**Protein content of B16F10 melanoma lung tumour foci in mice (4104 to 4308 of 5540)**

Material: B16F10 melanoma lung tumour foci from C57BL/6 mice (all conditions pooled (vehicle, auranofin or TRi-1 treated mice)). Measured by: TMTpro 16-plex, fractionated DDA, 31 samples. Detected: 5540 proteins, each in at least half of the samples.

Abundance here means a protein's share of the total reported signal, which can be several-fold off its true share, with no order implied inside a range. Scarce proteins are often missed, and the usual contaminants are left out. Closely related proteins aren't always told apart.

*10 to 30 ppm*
gene	accession	description
Adgre1	Q61549	Adhesion G protein-coupled receptor E1
Adipoq	Q60994	Adiponectin
Afg1l	Q3V384	AFG1-like ATPase
Afm	O89020	Afamin
Alkbh5	Q3TSG4	RNA demethylase ALKBH5
Alox5ap	P30355	Arachidonate 5-lipoxygenase-activating protein
Ankrd31	A0A140LI88	Ankyrin repeat domain-containing protein 31
Apoc3	P33622	Apolipoprotein C-III
Arap3	Q8R5G7	Arf-GAP with Rho-GAP domain, ANK repeat and PH domain-containing protein 3
Arfip2	Q8K221	Arfaptin-2
Arfrp1	Q8BXL7	ADP-ribosylation factor-related protein 1
Arhgap35	Q91YM2	Rho GTPase-activating protein 35
Ascc2	Q91WR3	Activating signal cointegrator 1 complex subunit 2
Ascc3	E9PZJ8	Activating signal cointegrator 1 complex subunit 3
Axl	Q00993	Tyrosine-protein kinase receptor UFO
Bhmt	O35490	Betaine--homocysteine S-methyltransferase 1
Bloc1s4	Q8VED2	Biogenesis of lysosome-related organelles complex 1 subunit 4
Cask	O70589	Peripheral plasma membrane protein CASK
Ccs	Q9WU84	Copper chaperone for superoxide dismutase
Cdk11b	P24788	Cyclin-dependent kinase 11B
Cdkn2aip	Q8BI72	CDKN2A-interacting protein
Clpx	Q9JHS4	ATP-dependent clpX-like chaperone, mitochondrial
Coil	Q5SU73	Coilin
Cpm	Q80V42	Carboxypeptidase M
Crot	Q9DC50	Peroxisomal carnitine O-octanoyltransferase
Cyp4f3	Q99N16	Cytochrome P450 4F3
Cyp4v2	Q9DBW0	Cytochrome P450 4V2
Cyth2	P63034	Cytohesin-2
Dapk3	O54784	Death-associated protein kinase 3
Dennd3	A2RT67	DENN domain-containing protein 3
Dhx8	A2A4P0	ATP-dependent RNA helicase DHX8
Dohh	Q99LN9	Deoxyhypusine hydroxylase
Dstyk	Q6XUX1	Dual serine/threonine and tyrosine protein kinase
Epb41l4b	Q9JMC8	Band 4.1-like protein 4B
Ercc4	Q9QZD4	DNA repair endonuclease XPF
Fam177a1	Q8BR63	Protein FAM177A1
Fcgr3	P08508	Low affinity immunoglobulin gamma Fc region receptor III
Fgfr1op2	Q9CRA9	FGFR1 oncogene partner 2 homolog
Filip1l	Q6P6L0	Filamin A-interacting protein 1-like
Gamt	O35969	Guanidinoacetate N-methyltransferase
Ghdc	Q99J23	GH3 domain-containing protein
Glmp	Q9JHJ3	Glycosylated lysosomal membrane protein
Gmip	Q6PGG2	GEM-interacting protein
Gna12	P27600	Guanine nucleotide-binding protein subunit alpha-12
Gnl2	Q99LH1	Nucleolar GTP-binding protein 2
Gnpda2	Q9CRC9	Glucosamine-6-phosphate deaminase 2
Gorasp1	Q91X51	Golgi reassembly-stacking protein 1
Gp5	O08742	Platelet glycoprotein V
Grk6	O70293	G protein-coupled receptor kinase 6
Hars2	Q99KK9	Histidine--tRNA ligase, mitochondrial
Helz2	E9QAM5	3'-5' exoribonuclease HELZ2
Hfe	P70387	Hereditary hemochromatosis protein homolog
Hirip3	Q8BLH7	HIRA-interacting protein 3
Hspb8	Q9JK92	Heat shock protein beta-8
Ints14	Q8R3P6	Integrator complex subunit 14
Irf8	P23611	Interferon regulatory factor 8
Jph2	Q9ET78	Junctophilin-2
Kif16b	B1AVY7	Kinesin-like protein KIF16B
Kin	Q8K339	DNA/RNA-binding protein KIN17
Lpxn	Q99N69	Leupaxin
Lrrc57	Q9D1G5	Leucine-rich repeat-containing protein 57
Lrrc8c	Q8R502	Volume-regulated anion channel subunit LRRC8C
Lsg1	Q3UM18	Large subunit GTPase 1 homolog
Maff/Mafk/Mafg	O54791	Transcription factor MafF
Mars2	Q499X9	Methionine--tRNA ligase, mitochondrial
Mfsd1	Q9DC37	Lysosomal dipeptide transporter MFSD1
Mfsd10	Q9D2V8	Major facilitator superfamily domain-containing protein 10
Mrpl17	Q9D8P4	Large ribosomal subunit protein bL17m
Mrpl44	Q9CY73	Large ribosomal subunit protein mL44
Myd88	P22366	Myeloid differentiation primary response protein MyD88
Ndc1	Q8VCB1	Nucleoporin NDC1
Nelfa	Q8BG30	Negative elongation factor A
Nelfe	P19426	Negative elongation factor E
Nmes1	Q810Q5	Normal mucosa of esophagus-specific gene 1 protein
Noc2l	Q9WV70	Nucleolar complex protein 2 homolog
Noc4l	Q8BHY2	Nucleolar complex protein 4 homolog
Nol9	Q3TZX8	Polynucleotide 5'-hydroxyl-kinase NOL9
Npr1	P18293	Atrial natriuretic peptide receptor 1
Nt5dc1	Q8C5P5	5'-nucleotidase domain-containing protein 1
Nxn	P97346	Nucleoredoxin
Ogfod3	Q9D136	2-oxoglutarate and iron-dependent oxygenase domain-containing protein 3
Oxr1	Q4KMM3	Oxidation resistance protein 1
P01878	P01878	Ig alpha chain C region
Pard3b	Q9CSB4	Partitioning defective 3 homolog B
Parp12	Q8BZ20	Protein mono-ADP-ribosyltransferase PARP12
Pcnt	P48725	Pericentrin
Pdcd2	P46718	Programmed cell death protein 2
Pex5	O09012	Peroxisomal targeting signal 1 receptor
Pik3c2a	Q61194	Phosphatidylinositol 4-phosphate 3-kinase C2 domain-containing subunit alpha
Plaur	P35456	Urokinase plasminogen activator surface receptor
Plekha7	Q3UIL6	Pleckstrin homology domain-containing family A member 7
Plxnb1	Q8CJH3	Plexin-B1
Pold3	Q9EQ28	DNA polymerase delta subunit 3
Polr3b	P59470	DNA-directed RNA polymerase III subunit RPC2
Ppfibp2	O35711	Liprin-beta-2
Ppil4	Q9CXG3	Peptidyl-prolyl cis-trans isomerase-like 4
Ppp1r14b	Q62084	Protein phosphatase 1 regulatory subunit 14B
Ppp2r1b	Q7TNP2	Serine/threonine-protein phosphatase 2A 65 kDa regulatory subunit A beta isoform
Prim1	P20664	DNA primase small subunit
Prorsd1	Q9D820	Prolyl-tRNA synthetase associated domain-containing protein 1
Pstpip1	P97814	Proline-serine-threonine phosphatase-interacting protein 1
Ptk2b	Q9QVP9	Protein-tyrosine kinase 2-beta
Q5EBG8	Q5EBG8	Uncharacterized protein C1orf50 homolog
Rab17	P35292	Ras-related protein Rab-17
Rbbp6	P97868	E3 ubiquitin-protein ligase RBBP6
Rfc1	P35601	Replication factor C subunit 1
Rhob	P62746	Rho-related GTP-binding protein RhoB
Rif1	Q6PR54	Telomere-associated protein RIF1
Ripk3	Q9QZL0	Receptor-interacting serine/threonine-protein kinase 3
Rmdn2	Q8BSE0	Regulator of microtubule dynamics protein 2
Rmnd5a	Q80YQ8	E3 ubiquitin-protein ligase RMND5A
Rwdd1	Q9CQK7	RWD domain-containing protein 1
Sash3	Q8K352	SAM and SH3 domain-containing protein 3
Serinc3	Q9QZI9	Serine incorporator 3
Sf3b4	Q8QZY9	Splicing factor 3B subunit 4
Slc16a1	P53986	Monocarboxylate transporter 1
Slc43a3	A2AVZ9	Equilibrative nucleobase transporter 1
Snta1	Q61234	Alpha-1-syntrophin
Snx17	Q8BVL3	Sorting nexin-17
Syne3	Q4FZC9	Nesprin-3
Synj2bp	Q9D6K5	Synaptojanin-2-binding protein
Tcaf2	Q921K8	TRPM8 channel-associated factor 2
Timm29	Q8BGX2	Mitochondrial import inner membrane translocase subunit Tim29
Tnfaip2	Q61333	Tumor necrosis factor alpha-induced protein 2
Tradd	Q3U0V2	Tumor necrosis factor receptor type 1-associated DEATH domain protein
Trir	Q9D735	Telomerase RNA component interacting RNase
Trmt1	Q3TX08	tRNA (guanine(26)-N(2))-dimethyltransferase
Tsr2	Q8C8T8	Pre-rRNA-processing protein TSR2 homolog
Ttpal	Q9D3D0	Alpha-tocopherol transfer protein-like
Txndc15	Q6P6J9	Thioredoxin domain-containing protein 15
Txnl4a	P83877	Thioredoxin-like protein 4A
Ube2a	Q9Z255	Ubiquitin-conjugating enzyme E2 A
Ube2g2	P60605	Ubiquitin-conjugating enzyme E2 G2
Ubl3	Q9Z2M6	Ubiquitin-like protein 3
Uhrf1	Q8VDF2	E3 ubiquitin-protein ligase UHRF1
Upf2	A2AT37	Regulator of nonsense transcripts 2
Vps37b	Q8R0J7	Vacuolar protein sorting-associated protein 37B
Wdr33	Q8K4P0	pre-mRNA 3' end processing protein WDR33
Wdr44	Q6NVE8	WD repeat-containing protein 44
Xpnpep3	B7ZMP1	Xaa-Pro aminopeptidase 3
Xpo4	Q9ESJ0	Exportin-4
Xpot	Q9CRT8	Exportin-T
Ythdc1	E9Q5K9	YTH domain-containing protein 1
Zc3h13	E9Q784	Zinc finger CCCH domain-containing protein 13

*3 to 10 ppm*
gene	protein id	protein name
Aff4	Q9ESC8	AF4/FMR2 family member 4
Agfg2	Q80WC7	Arf-GAP domain and FG repeat-containing protein 2
Alox5	P48999	Polyunsaturated fatty acid 5-lipoxygenase
Ambp	Q07456	Protein AMBP
Ap3m2	Q8R2R9	AP-3 complex subunit mu-2
Arhgap5	P97393	Rho GTPase-activating protein 5
Bcas3	Q8CCN5	BCAS3 microtubule associated cell migration factor
Bccip	Q9CWI3	BRCA2 and CDKN1A-interacting protein
Btd	Q8CIF4	Biotinidase
Cdc40	Q9DC48	Pre-mRNA-processing factor 17
Cep131	Q62036	Centrosomal protein of 131 kDa
Ckm	P07310	Creatine kinase M-type
Cutc	Q9D8X1	Copper homeostasis protein cutC homolog
Cyld	Q80TQ2	Ubiquitin carboxyl-terminal hydrolase CYLD
Dctpp1	Q9QY93	dCTP pyrophosphatase 1
Dock5	B2RY04	Dedicator of cytokinesis protein 5
Dynlt3	P56387	Dynein light chain Tctex-type 3
Edem3	Q2HXL6	ER degradation-enhancing alpha-mannosidase-like protein 3
Eif4ebp1	Q60876	Eukaryotic translation initiation factor 4E-binding protein 1
Fahd2a	Q3TC72	Oxaloacetate tautomerase Fahd2a, mitochondrial
Fli1	P26323	Friend leukemia integration 1 transcription factor
Gbp1	Q01514	Guanylate-binding protein 1
Gpx8	Q9D7B7	Probable glutathione peroxidase 8
Hmgn5	Q9JL35	High mobility group nucleosome-binding domain-containing protein 5
Ints12	Q9D168	Integrator complex subunit 12
Lamtor3	O88653	Ragulator complex protein LAMTOR3
Mcat	Q8R3F5	Malonyl-CoA-acyl carrier protein transacylase, mitochondrial
Meak7	Q8K0P3	MTOR-associated protein MEAK7
Mgat5	Q8R4G6	Alpha-1,6-mannosylglycoprotein 6-beta-N-acetylglucosaminyltransferase A
Mrpl22	Q8BU88	Large ribosomal subunit protein uL22m
Mrps31	Q61733	Small ribosomal subunit protein mS31
Mt1	P02802	Metallothionein-1
Mtfr1l	Q9CWE0	Mitochondrial fission regulator 1-like
Myo10	F8VQB6	Unconventional myosin-X
Naalad2	Q9CZR2	N-acetylated-alpha-linked acidic dipeptidase 2
Nat2	P50295	Arylamine N-acetyltransferase 2
Ncald	Q91X97	Neurocalcin-delta
Nfyc	P70353	Nuclear transcription factor Y subunit gamma
Nol6	Q8R5K4	Nucleolar protein 6
Nosip	Q9D6T0	Nitric oxide synthase-interacting protein
Otulinl	Q3TVP5	Inactive ubiquitin thioesterase OTULINL
Ptprb	B2RU80	Receptor-type tyrosine-protein phosphatase beta
Rab11fip1	Q9D620	Rab11 family-interacting protein 1
Rgn	Q64374	Regucalcin
Rnmt	Q9D0L8	mRNA cap guanine-N(7) methyltransferase
Siae	P70665	Sialate O-acetylesterase
Smcr8	Q3UMB5	Guanine nucleotide exchange protein SMCR8
Snap47	Q8R570	Synaptosomal-associated protein 47
Snx30	Q8CE50	Sorting nexin-30
Spryd7	Q3TFQ1	SPRY domain-containing protein 7
Stk38l	Q7TSE6	Serine/threonine-protein kinase 38-like
Taok1	Q5F2E8	Serine/threonine-protein kinase TAO1
Tapt1	Q4VBD2	Transmembrane anterior posterior transformation protein 1
Tbcel	Q8C5W3	Tubulin-specific chaperone cofactor E-like protein
Tep1	P97499	Telomerase protein component 1
Tex10	Q3URQ0	Testis-expressed protein 10
Tmem256	Q5F285	Transmembrane protein 256
Triap1	Q9D8Z2	TP53-regulated inhibitor of apoptosis 1
Trio	Q0KL02	Triple functional domain protein
Zbtb8os	Q505B7	Protein archease
Zhx2	Q8C0C0	Zinc fingers and homeoboxes protein 2